# Sus scrofa Macrophage stimulating 1 receptor (MST1R)

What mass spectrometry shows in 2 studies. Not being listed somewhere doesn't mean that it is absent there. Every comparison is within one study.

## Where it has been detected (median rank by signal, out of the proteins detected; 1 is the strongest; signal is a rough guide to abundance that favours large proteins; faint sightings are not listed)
- pancreatic ductal organoids; #2100 of 8300 (1 study)
- proximal colon; #1900 of 3500 (1 study)
- jejunum; #2000 of 3500 (1 study)
- duodenum; #2300 of 3500 (1 study)